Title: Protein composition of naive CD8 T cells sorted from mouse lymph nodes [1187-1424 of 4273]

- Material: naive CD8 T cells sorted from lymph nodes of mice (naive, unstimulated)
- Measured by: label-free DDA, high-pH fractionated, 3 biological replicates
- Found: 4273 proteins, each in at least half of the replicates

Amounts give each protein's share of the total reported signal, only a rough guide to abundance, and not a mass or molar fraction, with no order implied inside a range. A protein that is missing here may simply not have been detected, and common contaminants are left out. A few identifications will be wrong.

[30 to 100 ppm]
- Aars1, Alanine--tRNA ligase, cytoplasmic
- Aatf, Protein AATF
- Ablim1, Actin-binding LIM protein 1
- Acaa1a, 3-ketoacyl-CoA thiolase A, peroxisomal
- Acadm, Medium-chain specific acyl-CoA dehydrogenase, mitochondrial
- Acads, Short-chain specific acyl-CoA dehydrogenase, mitochondrial
- Aco1, Cytoplasmic aconitate hydratase
- Acss2, Acetyl-coenzyme A synthetase, cytoplasmic
- Ada, Adenosine deaminase
- Adpgk, ADP-dependent glucokinase
- Afg3l2, Mitochondrial inner membrane m-AAA protease component AFG3L2
- Alb, Albumin
- Ap1g1, AP-1 complex subunit gamma-1
- Apbb1ip, Amyloid beta A4 precursor protein-binding family B member 1-interacting protein
- Arf5, ADP-ribosylation factor 5
- Arhgap25, Rho GTPase-activating protein 25
- Arhgef2, Rho guanine nucleotide exchange factor 2
- Arrb1, Beta-arrestin-1
- Asl, Argininosuccinate lyase
- Atad3a, ATPase family AAA domain-containing protein 3A
- Atp13a1, Endoplasmic reticulum transmembrane helix translocase
- Atp5pd, ATP synthase peripheral stalk subunit d, mitochondrial
- Atp6v0c, V-type proton ATPase 16 kDa proteolipid subunit c
- Bms1, BMS1 homolog, ribosome assembly protein (Yeast)
- Bod1l, Biorientation of chromosomes in cell division protein 1-like 1
- Bud31, Protein BUD31 homolog
- Cab39, Calcium-binding protein 39
- Camk2d, Calcium/calmodulin-dependent protein kinase type II subunit delta
- Capg, Macrophage-capping protein
- Capn2, Calpain-2 catalytic subunit
- Capns1, Calpain small subunit 1
- Caprin1, Caprin-1
- Casp8, Caspase-8
- Cbl, E3 ubiquitin-protein ligase CBL
- Cd247, T-cell surface glycoprotein CD3 zeta chain
- Cd2ap, CD2-associated protein
- Cd3d, T-cell surface glycoprotein CD3 delta chain
- Cd8b, T-cell surface glycoprotein CD8 beta chain
- Cdkn2aip, CDKN2A-interacting protein
- Cds2, Phosphatidate cytidylyltransferase 2
- Cdv3, Protein CDV3
- Chd8, Chromodomain-helicase-DNA-binding protein 8
- Cirbp, Cold-inducible RNA-binding protein
- Clip1, CAP-Gly domain-containing linker protein 1
- Cops2, COP9 signalosome complex subunit 2
- Cops4, COP9 signalosome complex subunit 4
- Cox5a, Cytochrome c oxidase subunit 5A, mitochondrial
- Cpne3, Copine-3
- Cpt1a, Carnitine O-palmitoyltransferase 1, liver isoform
- Crnkl1, Crooked neck-like protein 1
- Csnk2b, Casein kinase II subunit beta
- Cstf1, Cleavage stimulation factor subunit 1
- Cstf3, Cleavage stimulation factor subunit 3
- Ctdp1, RNA polymerase II subunit A C-terminal domain phosphatase
- Ctps2, CTP synthase 2
- Cul1, Cullin-1
- Cul3, Cullin-3
- Cul4b, Cullin-4B
- Cul5, Cullin-5
- Cyc1, Cytochrome c1, heme protein, mitochondrial
- Ddx27, Probable ATP-dependent RNA helicase DDX27
- Dennd2d, DENN domain-containing protein 2D
- Dhx36, ATP-dependent DNA/RNA helicase DHX36
- Dnajb11, DnaJ homolog subfamily B member 11
- Dnajc3, DnaJ homolog subfamily C member 3
- Dnpep, Aspartyl aminopeptidase
- Dpm1, Dolichol-phosphate mannosyltransferase subunit 1
- Drg1, Developmentally-regulated GTP-binding protein 1
- Drg2, Developmentally-regulated GTP-binding protein 2
- Dync1li1, Cytoplasmic dynein 1 light intermediate chain 1
- Eci1, Enoyl-CoA delta isomerase 1, mitochondrial
- Edc4, Enhancer of mRNA-decapping protein 4
- Eif3k, Eukaryotic translation initiation factor 3 subunit K
- Eloc, Elongin-C
- Epb41l2, Band 4.1-like protein 2
- Epsti1, Epithelial-stromal interaction protein 1
- Erp44, Endoplasmic reticulum resident protein 44
- Exosc3, Exosome complex component RRP40
- Exosc4, Exosome complex component RRP41
- Exosc8, Exosome complex component RRP43
- Fip1l1, Pre-mRNA 3'-end-processing factor FIP1
- Fmo5, Flavin-containing monooxygenase 5
- Fth1, Ferritin heavy chain
- Galk1, Galactokinase
- Galk2, N-acetylgalactosamine kinase
- Gcn1, Stalled ribosome sensor GCN1
- Gfpt1, Glutamine--fructose-6-phosphate aminotransferase [isomerizing] 1
- Gfus, GDP-L-fucose synthase
- Gimap1, GTPase IMAP family member 1
- Glrx3, Glutaredoxin-3
- Gmfb, Glia maturation factor beta
- Gna13, Guanine nucleotide-binding protein subunit alpha-13
- Gnas, Guanine nucleotide-binding protein G(s) subunit alpha isoforms short
- Gpx1, Glutathione peroxidase 1
- Grwd1, Glutamate-rich WD repeat-containing protein 1
- Hdac2, Histone deacetylase 2
- Hnrnph2, Heterogeneous nuclear ribonucleoprotein H2
- Hpcal1/Hpca, Hippocalcin-like protein 1
- Hpf1, Histone PARylation factor 1
- Htatsf1, 17S U2 SnRNP complex component HTATSF1
- Ide, Insulin-degrading enzyme
- Ikzf3, Zinc finger protein Aiolos
- Ilkap, Integrin-linked kinase-associated serine/threonine phosphatase 2C
- Inpp1, Inositol polyphosphate 1-phosphatase
- Ipcef1, Interactor protein for cytohesin exchange factors 1
- Ipo7, Importin-7
- Iqgap2, Ras GTPase-activating-like protein IQGAP2
- Isg20l2, Interferon-stimulated 20 kDa exonuclease-like 2
- Isyna1, Inositol-3-phosphate synthase 1
- Itpr2, Inositol 1,4,5-trisphosphate-gated calcium channel ITPR2
- Itsn2, Intersectin-2
- Kat7, Histone acetyltransferase KAT7
- Kri1, Protein KRI1 homolog
- Lars1, Leucine--tRNA ligase, cytoplasmic
- Lgals9, Galectin-9
- Lman2, Vesicular integral-membrane protein VIP36
- Lpxn, Leupaxin
- Lyar, Cell growth-regulating nucleolar protein
- Map2k2, Dual specificity mitogen-activated protein kinase kinase 2
- Map4k1, Mitogen-activated protein kinase kinase kinase kinase 1
- Mark2, Serine/threonine-protein kinase MARK2
- Max, Protein max
- Mbd2, Methyl-CpG-binding domain protein 2
- Mdp1, Magnesium-dependent phosphatase 1
- Metap2, Methionine aminopeptidase 2
- Mfap1b/Mfap1a, Microfibrillar-associated protein 1B
- Nampt, Nicotinamide phosphoribosyltransferase
- Ndufa10, NADH dehydrogenase [ubiquinone] 1 alpha subcomplex subunit 10, mitochondrial
- Ndufa9, NADH dehydrogenase [ubiquinone] 1 alpha subcomplex subunit 9, mitochondrial
- Ndufs4, NADH dehydrogenase [ubiquinone] iron-sulfur protein 4, mitochondrial
- Ngly1, Peptide-N(4)-(N-acetyl-beta-glucosaminyl)asparagine amidase
- Nipbl, Nipped-B-like protein
- Nol10, Nucleolar protein 10
- Nop2, 28S rRNA (cytosine-C(5))-methyltransferase
- Nploc4, Nuclear protein localization protein 4 homolog
- Nsd3, Histone-lysine N-methyltransferase NSD3
- Nucb1, Nucleobindin-1
- Nup54, Nuclear pore complex protein Nup54
- Oxsr1, Serine/threonine-protein kinase OSR1
- P01851, T-cell receptor beta-2 chain C region
- Pacs1, Phosphofurin acidic cluster sorting protein 1
- Pacsin1, Protein kinase C and casein kinase substrate in neurons protein 1
- Padi2, Protein-arginine deiminase type-2
- Paf1, RNA polymerase II-associated factor 1 homolog
- Pdap1, 28 kDa heat- and acid-stable phosphoprotein
- Pde2a, cGMP-dependent 3',5'-cyclic phosphodiesterase
- Pdia6, Protein disulfide-isomerase A6
- Pdk1, [Pyruvate dehydrogenase (acetyl-transferring)] kinase isozyme 1, mitochondrial
- Pmm2, Phosphomannomutase 2
- Pnpt1, Polyribonucleotide nucleotidyltransferase 1, mitochondrial
- Polr2e, DNA-directed RNA polymerases I, II, and III subunit RPABC1
- Polr2h, DNA-directed RNA polymerases I, II, and III subunit RPABC3
- Ppat, Amidophosphoribosyltransferase
- Ppil2, RING-type E3 ubiquitin-protein ligase PPIL2
- Ppm1h, Protein phosphatase 1H
- Ppp2r5d, Serine/threonine-protein phosphatase 2A 56 kDa regulatory subunit
- Ppwd1, Peptidylprolyl isomerase domain and WD repeat-containing protein 1
- Preb, Guanine nucleotide-exchange factor SEC12
- Prkaa1, 5'-AMP-activated protein kinase catalytic subunit alpha-1
- Prkcb, Protein kinase C beta type
- Prkcq, Protein kinase C theta type
- Prpf4, U4/U6 small nuclear ribonucleoprotein Prp4
- Psat1, Phosphoserine aminotransferase
- Psma4, Proteasome subunit alpha type-4
- Psmc3, 26S proteasome regulatory subunit 6A
- Pspc1, Paraspeckle component 1
- Pwp2, Periodic tryptophan protein 2 homolog
- Pycr2, Pyrroline-5-carboxylate reductase 2
- Pym1, Partner of Y14 and mago
- Qdpr, Dihydropteridine reductase
- Rab18, Ras-related protein Rab-18
- Rab1a, Ras-related protein Rab-1A
- Rab1b, Ras-related protein Rab-1B
- Rad23b, UV excision repair protein RAD23 homolog B
- Rad50, DNA repair protein RAD50
- Rasal3, RAS protein activator like-3
- Rbbp6, E3 ubiquitin-protein ligase RBBP6
- Rbm22, Pre-mRNA-splicing factor RBM22
- Rcn2, Reticulocalbin-2
- Rnf20, E3 ubiquitin-protein ligase BRE1A
- Rnf40, E3 ubiquitin-protein ligase BRE1B
- Rnh1, Ribonuclease inhibitor
- Rnps1, RNA-binding protein with serine-rich domain 1
- Rpl22l1, Ribosomal protein eL22-like 1
- Rps21, Small ribosomal subunit protein eS21
- Rrp7a, Ribosomal RNA-processing protein 7 homolog A
- RtcA, RNA 3'-terminal phosphate cyclase
- Rtn4, Reticulon-4
- Sap18, Histone deacetylase complex subunit SAP18
- Sars2, Serine--tRNA ligase, mitochondrial
- Sbf1, Myotubularin-related protein 5
- Scamp3, Secretory carrier-associated membrane protein 3
- Sec24c, SEC24 homolog C, COPII coat complex component
- Sema4d, Semaphorin-4D
- Sfxn1, Sideroflexin-1
- Skap1, Src kinase-associated phosphoprotein 1
- Slc12a7, Solute carrier family 12 member 7
- Slc3a2, Amino acid transporter heavy chain SLC3A2
- Smarcb1, SWI/SNF-related matrix-associated actin-dependent regulator of chromatin subfamily B member 1
- Snx6, Sorting nexin-6
- Spag7, Sperm-associated antigen 7
- Srsf4, Serine/arginine-rich splicing factor 4
- Stxbp2, Syntaxin-binding protein 2
- Suox, Sulfite oxidase, mitochondrial
- Suz12, Polycomb protein Suz12
- Tbl1x, F-box-like/WD repeat-containing protein TBL1X
- Tbl3, Transducin beta-like protein 3
- Tecpr1, Tectonin beta-propeller repeat-containing protein 1
- Tecr, Very-long-chain enoyl-CoA reductase
- Tfam, Transcription factor A, mitochondrial
- Thumpd3, tRNA (guanine(6)-N(2))-methyltransferase THUMP3
- Tm9sf3, Transmembrane 9 superfamily member 3
- Tmed10, Transmembrane emp24 domain-containing protein 10
- Tmed7, Transmembrane emp24 domain-containing protein 7
- Tnfaip8l2, Tumor necrosis factor alpha-induced protein 8-like protein 2
- Traf3ip3, TRAF3-interacting JNK-activating modulator
- Tsfm, Elongation factor Ts, mitochondrial
- U2surp, U2 snRNP-associated SURP motif-containing protein
- Ube2k, Ubiquitin-conjugating enzyme E2 K
- Ube3a, Ubiquitin-protein ligase E3A
- Ubr2, E3 ubiquitin-protein ligase UBR2
- Ubxn7, UBX domain-containing protein 7
- Uchl3/Uchl4, Ubiquitin carboxyl-terminal hydrolase isozyme L3
- Ugp2, UTP--glucose-1-phosphate uridylyltransferase
- Unc13d, Protein unc-13 homolog D
- Usp3, Ubiquitin carboxyl-terminal hydrolase 3
- Utp18, U3 small nucleolar RNA-associated protein 18 homolog
- Utp4, U3 small nucleolar RNA-associated protein 4 homolog
- Vps4b, Vacuolar protein sorting-associated protein 4B
- Wars1, Tryptophan--tRNA ligase, cytoplasmic
- Wasf2, Actin-binding protein WASF2
- Wdr33, pre-mRNA 3' end processing protein WDR33
- Wdr36, WD repeat domain 36
- Wdr44, WD repeat-containing protein 44
- Wdr55, WD repeat-containing protein 55
- Wdr75, WD repeat-containing protein 75
- Zc3h15, Zinc finger CCCH domain-containing protein 15
- Zmpste24, CAAX prenyl protease 1 homolog